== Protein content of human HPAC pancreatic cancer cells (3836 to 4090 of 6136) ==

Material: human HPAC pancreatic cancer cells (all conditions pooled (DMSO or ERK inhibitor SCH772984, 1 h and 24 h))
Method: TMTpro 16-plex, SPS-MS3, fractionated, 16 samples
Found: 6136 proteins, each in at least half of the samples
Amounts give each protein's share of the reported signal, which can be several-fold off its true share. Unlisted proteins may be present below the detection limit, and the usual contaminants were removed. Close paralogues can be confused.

AK6, Adenylate kinase isoenzyme 6  19 ppm
SHC1, SHC-transforming protein 1  19 ppm
SLC19A1, Reduced folate transporter  19 ppm
UBL7, Ubiquitin-like protein 7  19 ppm
DAG1, Dystroglycan 1  19 ppm
JTB, Protein JTB  19 ppm
XPC, DNA repair protein complementing XP-C cells  19 ppm
C7orf25, UPF0415 protein C7orf25  19 ppm
MAU2, MAU2 chromatid cohesion factor homolog  19 ppm
FPGS, Folylpolyglutamate synthase, mitochondrial  19 ppm
RNF25, E3 ubiquitin-protein ligase RNF25  19 ppm
MOCOS, Molybdenum cofactor sulfurase  19 ppm
TBP/TBPL2, TATA-box-binding protein  19 ppm
MED10, Mediator of RNA polymerase II transcription subunit 10  19 ppm
ADPGK, ADP-dependent glucokinase  19 ppm
UBE2F, NEDD8-conjugating enzyme UBE2F  19 ppm
RIOK3, Serine/threonine-protein kinase RIO3  19 ppm
UBE2R2, Ubiquitin-conjugating enzyme E2 R2  19 ppm
TMEM201, Transmembrane protein 201  19 ppm
DAPK3, Death-associated protein kinase 3  19 ppm
EGLN1, Egl nine homolog 1  19 ppm
KNSTRN, Small kinetochore-associated protein  19 ppm
HS2ST1, Heparan sulfate 2-O-sulfotransferase 1  19 ppm
PSMD10, 26S proteasome non-ATPase regulatory subunit 10  19 ppm
KDSR, 3-ketodihydrosphingosine reductase  19 ppm
TMEM209, Transmembrane protein 209  19 ppm
RABGAP1L, Rab GTPase-activating protein 1-like  19 ppm
BLM, RecQ-like DNA helicase BLM  19 ppm
PREPL, Prolyl endopeptidase-like  19 ppm
CFAP54, Cilia- and flagella-associated protein 54  19 ppm
MRPL28, Large ribosomal subunit protein bL28m  19 ppm
DNAAF2, Protein kintoun  19 ppm
NFKBIB, NF-kappa-B inhibitor beta  19 ppm
MRPS2, Small ribosomal subunit protein uS2m  18 ppm
STAP2, Signal-transducing adaptor protein 2  18 ppm
ANAPC7, Anaphase-promoting complex subunit 7  18 ppm
WDR45B, WD repeat domain phosphoinositide-interacting protein 3  18 ppm
GCC1, GRIP and coiled-coil domain-containing protein 1  18 ppm
SMG5, Nonsense-mediated mRNA decay factor SMG5  18 ppm
MAPKBP1, Mitogen-activated protein kinase-binding protein 1  18 ppm
SLC1A3, Excitatory amino acid transporter 1  18 ppm
RNASEH2B, Ribonuclease H2 subunit B  18 ppm
TP53BP2, Apoptosis-stimulating of p53 protein 2  18 ppm
PTPN2, Tyrosine-protein phosphatase non-receptor type 2  18 ppm
CCNL2, Cyclin-L2  18 ppm
KCMF1, E3 ubiquitin-protein ligase KCMF1  18 ppm
D2HGDH, D-2-hydroxyglutarate dehydrogenase, mitochondrial  18 ppm
HAUS6, HAUS augmin-like complex subunit 6  18 ppm
MCEE, Methylmalonyl-CoA epimerase, mitochondrial  18 ppm
MRPS18A, Large ribosomal subunit protein mL66  18 ppm
VPS8, Vacuolar protein sorting-associated protein 8 homolog  18 ppm
RALGAPA2, Ral GTPase-activating protein subunit alpha-2  18 ppm
HGH1, Protein HGH1 homolog  18 ppm
SMAP1, Stromal membrane-associated protein 1  18 ppm
EPHX4, Epoxide hydrolase 4  18 ppm
BRF1, Transcription factor IIIB 90 kDa subunit  18 ppm
ZFPL1, Zinc finger protein-like 1  18 ppm
INCENP, Inner centromere protein  18 ppm
INTS7, Integrator complex subunit 7  18 ppm
VIPAS39, Spermatogenesis-defective protein 39 homolog  18 ppm
TCIRG1, V-type proton ATPase 116 kDa subunit a 3  18 ppm
STX5, Syntaxin-5  18 ppm
NAV2, Neuron navigator 2  18 ppm
ZNF574, Zinc finger protein 574  18 ppm
SMARCD1, SWI/SNF-related matrix-associated actin-dependent regulator of chromatin subfamily D member 1  18 ppm
WASHC3, WASH complex subunit 3  18 ppm
DDA1, DET1- and DDB1-associated protein 1  18 ppm
DDX31, ATP-dependent DNA helicase DDX31  18 ppm
QTRT1, Queuine tRNA-ribosyltransferase catalytic subunit 1  18 ppm
GTF2E2, Transcription initiation factor IIE subunit beta  18 ppm
VPS28, Vacuolar protein sorting-associated protein 28 homolog  18 ppm
ETS1, Protein C-ets-1  18 ppm
ZC2HC1A, Zinc finger C2HC domain-containing protein 1A  18 ppm
MAEA, E3 ubiquitin-protein transferase MAEA  18 ppm
RNASEH2A, Ribonuclease H2 subunit A  18 ppm
UGCG, Ceramide glucosyltransferase  18 ppm
DHRS4, Dehydrogenase/reductase SDR family member 4  18 ppm
ABCB7, Iron-sulfur clusters transporter ABCB7, mitochondrial  18 ppm
DRAP1, Dr1-associated corepressor  18 ppm
TLK2, Serine/threonine-protein kinase tousled-like 2  18 ppm
EPM2AIP1, EPM2A-interacting protein 1  18 ppm
UQCRH/UQCRHL, Cytochrome b-c1 complex subunit 6, mitochondrial  18 ppm
CHCHD6, MICOS complex subunit MIC25  18 ppm
CDS1, Phosphatidate cytidylyltransferase 1  18 ppm
HMGCR, 3-hydroxy-3-methylglutaryl-coenzyme A reductase  18 ppm
YEATS4, YEATS domain-containing protein 4  18 ppm
MYO19, Unconventional myosin-XIX  18 ppm
YES1, Tyrosine-protein kinase Yes  18 ppm
SEMA7A, Semaphorin-7A  18 ppm
DHX32, Putative pre-mRNA-splicing factor ATP-dependent RNA helicase DHX32  18 ppm
GMFG, Glia maturation factor gamma  18 ppm
UBL5, Ubiquitin-like protein 5  18 ppm
KIF22, Kinesin-like protein KIF22  18 ppm
TP53I11, Tumor protein p53-inducible protein 11  18 ppm
SDE2, Splicing regulator SDE2  18 ppm
NUBP1, Cytosolic Fe-S cluster assembly factor NUBP1  18 ppm
GPR39, G-protein coupled receptor 39  18 ppm
GPT2, Alanine aminotransferase 2  18 ppm
DDX55, ATP-dependent RNA helicase DDX55  18 ppm
DNAJB14, DnaJ homolog subfamily B member 14  18 ppm
FN1, Fibronectin  18 ppm
AP1S3, AP-1 complex subunit sigma-3  18 ppm
SACS, Sacsin  18 ppm
OPA3, Optic atrophy 3 protein  18 ppm
VEZF1, Vascular endothelial zinc finger 1  18 ppm
DOCK6, Dedicator of cytokinesis protein 6  18 ppm
VIRMA, Protein virilizer homolog  18 ppm
FOXC1, Forkhead box protein C1  18 ppm
UQCC6, Ubiquinol-cytochrome c reductase complex assembly factor 6  18 ppm
TBC1D22A, TBC1 domain family member 22A  18 ppm
SRXN1, Sulfiredoxin-1  18 ppm
KIF3A, Kinesin-like protein KIF3A  18 ppm
TNIK, TRAF2 and NCK-interacting protein kinase  18 ppm
COMMD9, COMM domain-containing protein 9  18 ppm
BPHL, Serine hydrolase BPHL  17 ppm
IGFBP6, Insulin-like growth factor-binding protein 6  17 ppm
PGRMC2, Membrane-associated progesterone receptor component 2  17 ppm
DNAJC16, DnaJ homolog subfamily C member 16  17 ppm
ALS2CL, ALS2 C-terminal-like protein  17 ppm
MLF2, Myeloid leukemia factor 2  17 ppm
UBE2D1/UBE2D4, Ubiquitin-conjugating enzyme E2 D1  17 ppm
CARD6, Caspase recruitment domain-containing protein 6  17 ppm
PYGO2, Pygopus homolog 2  17 ppm
RETREG3, Reticulophagy regulator 3  17 ppm
WLS, Protein wntless homolog  17 ppm
RHOF, Rho-related GTP-binding protein RhoF  17 ppm
CHTOP, Chromatin target of PRMT1 protein  17 ppm
MIB1, E3 ubiquitin-protein ligase MIB1  17 ppm
TRPM7, Transient receptor potential cation channel subfamily M member 7  17 ppm
LDLRAP1, Low density lipoprotein receptor adapter protein 1  17 ppm
UBIAD1, UbiA prenyltransferase domain-containing protein 1  17 ppm
KIAA2013, Uncharacterized protein KIAA2013  17 ppm
RIPK2, Receptor-interacting serine/threonine-protein kinase 2  17 ppm
NADSYN1, Glutamine-dependent NAD(+) synthetase  17 ppm
NDUFA6, NADH dehydrogenase [ubiquinone] 1 alpha subcomplex subunit 6  17 ppm
MECR, Enoyl-[acyl-carrier-protein] reductase, mitochondrial  17 ppm
INTS5, Integrator complex subunit 5  17 ppm
AXL, Tyrosine-protein kinase receptor UFO  17 ppm
FOCAD, Focadhesin  17 ppm
VPS18, Vacuolar protein sorting-associated protein 18 homolog  17 ppm
PGGT1B, Geranylgeranyl transferase type-1 subunit beta  17 ppm
UIMC1, BRCA1-A complex subunit RAP80  17 ppm
BCL7B, B-cell CLL/lymphoma 7 protein family member B  17 ppm
RAP1A, Ras-related protein Rap-1A  17 ppm
TTK, Dual specificity protein kinase TTK  17 ppm
BMP2K, BMP-2-inducible protein kinase  17 ppm
DEPTOR, DEP domain-containing mTOR-interacting protein  17 ppm
OVCA2, Esterase OVCA2  17 ppm
SLC35A3, UDP-N-acetylglucosamine transporter  17 ppm
WBP2, WW domain-binding protein 2  17 ppm
NMNAT1, Nicotinamide/nicotinic acid mononucleotide adenylyltransferase 1  17 ppm
TMEM192, Transmembrane protein 192  17 ppm
NAA35, N-alpha-acetyltransferase 35, NatC auxiliary subunit  17 ppm
AIDA, Axin interactor, dorsalization-associated protein  17 ppm
SLC33A1, Acetyl-coenzyme A transporter 1  17 ppm
BRD7, Bromodomain-containing protein 7  17 ppm
RDH10, Retinol dehydrogenase 10  17 ppm
DLG3, Disks large homolog 3  17 ppm
DAAM1, Disheveled-associated activator of morphogenesis 1  17 ppm
MPZL2, Myelin protein zero-like protein 2  17 ppm
CBR4, 3-oxoacyl-[acyl-carrier-protein] reductase  17 ppm
EMC10, ER membrane protein complex subunit 10  17 ppm
FARP1, FERM, ARHGEF and pleckstrin domain-containing protein 1  17 ppm
PROSER2, Proline and serine-rich protein 2  17 ppm
PIK3C2B, Phosphatidylinositol 4-phosphate 3-kinase C2 domain-containing subunit beta  17 ppm
PPP1R12C, Protein phosphatase 1 regulatory subunit 12C  17 ppm
GSTT1, Glutathione S-transferase theta-1  17 ppm
PIP4P1, Type 1 phosphatidylinositol 4,5-bisphosphate 4-phosphatase  17 ppm
TP53RK, EKC/KEOPS complex subunit TP53RK  17 ppm
TTC39C, Tetratricopeptide repeat protein 39C  17 ppm
SYVN1, E3 ubiquitin-protein ligase synoviolin  17 ppm
SELENOH, Selenoprotein H  17 ppm
TIMMDC1, Complex I assembly factor TIMMDC1, mitochondrial  17 ppm
CCDC90B, Coiled-coil domain-containing protein 90B, mitochondrial  17 ppm
FER1L6, Fer-1-like protein 6  17 ppm
CMSS1, Protein CMSS1  17 ppm
ARIH2, E3 ubiquitin-protein ligase ARIH2  17 ppm
CENPU, Centromere protein U  17 ppm
ANAPC2, Anaphase-promoting complex subunit 2  17 ppm
SDR39U1, Epimerase family protein SDR39U1  17 ppm
POTEE/POTEF, POTE ankyrin domain family member E  17 ppm
NOL8, Nucleolar protein 8  17 ppm
ACOX3, Peroxisomal acyl-coenzyme A oxidase 3  17 ppm
PPP1R37, Protein phosphatase 1 regulatory subunit 37  17 ppm
EIF1B, Eukaryotic translation initiation factor 1b  17 ppm
CTH, Cystathionine gamma-lyase  17 ppm
ARMC9, LisH domain-containing protein ARMC9  17 ppm
C19orf25, UPF0449 protein C19orf25  17 ppm
DUS3L, tRNA-dihydrouridine(47) synthase [NAD(P)(+)]-like  16 ppm
MRPS24, Small ribosomal subunit protein uS3m  16 ppm
CDCA2, Cell division cycle-associated protein 2  16 ppm
PRIM2, DNA primase large subunit  16 ppm
QRSL1, Glutamyl-tRNA(Gln) amidotransferase subunit A, mitochondrial  16 ppm
JAG1, Protein jagged-1  16 ppm
ZC3HC1, Zinc finger C3HC-type protein 1  16 ppm
HSPA2, Heat shock-related 70 kDa protein 2  16 ppm
ENY2, Transcription and mRNA export factor ENY2  16 ppm
METTL16, RNA N(6)-adenosine-methyltransferase METTL16  16 ppm
CDK5RAP1, Mitochondrial tRNA methylthiotransferase CDK5RAP1  16 ppm
NEPRO, Nucleolus and neural progenitor protein  16 ppm
NGDN, Neuroguidin  16 ppm
EREG, Proepiregulin  16 ppm
SURF4, Surfeit locus protein 4  16 ppm
CDK13, Cyclin-dependent kinase 13  16 ppm
TTC5, Tetratricopeptide repeat protein 5  16 ppm
MB, Myoglobin  16 ppm
LSM1, U6 snRNA-associated Sm-like protein LSm1  16 ppm
NOSTRIN, Nostrin  16 ppm
NCK2, Cytoplasmic protein NCK2  16 ppm
KIAA0319L, Dyslexia-associated protein KIAA0319-like protein  16 ppm
DVL2, Segment polarity protein dishevelled homolog DVL-2  16 ppm
STX3, Syntaxin-3  16 ppm
CNTLN, Centlein  16 ppm
P3H2, Prolyl 3-hydroxylase 2  16 ppm
VPS25, Vacuolar protein-sorting-associated protein 25  16 ppm
TSC2, Tuberin  16 ppm
PPP4R3B, Serine/threonine-protein phosphatase 4 regulatory subunit 3B  16 ppm
C2orf49, Ashwin  16 ppm
SHPK, Sedoheptulokinase  16 ppm
BCL10, B-cell lymphoma/leukemia 10  16 ppm
RAB31, Ras-related protein Rab-31  16 ppm
F8A1, 40-kDa huntingtin-associated protein  16 ppm
PIGK, GPI-anchor transamidase  16 ppm
FAAH, Fatty-acid amide hydrolase 1  16 ppm
THEM4, Acyl-coenzyme A thioesterase THEM4  16 ppm
CHAF1B, Chromatin assembly factor 1 subunit B  16 ppm
ROR1, Inactive tyrosine-protein kinase transmembrane receptor ROR1  16 ppm
UHRF2, E3 ubiquitin-protein ligase UHRF2  16 ppm
ZC3HAV1L, Zinc finger CCCH-type antiviral protein 1-like  16 ppm
SGF29, SAGA-associated factor 29  16 ppm
COX15, Heme A synthase COX15  16 ppm
TTC33, Tetratricopeptide repeat protein 33  16 ppm
DDR1, Epithelial discoidin domain-containing receptor 1  16 ppm
KIAA1143, Uncharacterized protein KIAA1143  16 ppm
GINS4, DNA replication complex GINS protein SLD5  16 ppm
TBC1D13, TBC1 domain family member 13  16 ppm
PCNT, Pericentrin  16 ppm
ACSF3, Malonate--CoA ligase ACSF3, mitochondrial  16 ppm
PTGR3, Prostaglandin reductase 3  16 ppm
SFXN4, Sideroflexin-4  16 ppm
RNF31, E3 ubiquitin-protein ligase RNF31  16 ppm
TMED4, Transmembrane emp24 domain-containing protein 4  16 ppm
HAX1, HCLS1-associated protein X-1  16 ppm
MED25, Mediator of RNA polymerase II transcription subunit 25  16 ppm
KCT2, Keratinocyte-associated transmembrane protein 2  16 ppm
GPAT3, Glycerol-3-phosphate acyltransferase 3  16 ppm
EXPH5, Exophilin-5  16 ppm
ATP5MJ, ATP synthase F(0) complex subunit j, mitochondrial  16 ppm
CALCOCO1, Calcium-binding and coiled-coil domain-containing protein 1  16 ppm
GDAP2, Ganglioside-induced differentiation-associated protein 2  16 ppm
DYNLT3, Dynein light chain Tctex-type 3  16 ppm
MED16, Mediator of RNA polymerase II transcription subunit 16  16 ppm
ROGDI, Protein rogdi homolog  16 ppm
CMTR1, Cap-specific mRNA (nucleoside-2'-O-)-methyltransferase 1  16 ppm
DCTN6, Dynactin subunit 6  16 ppm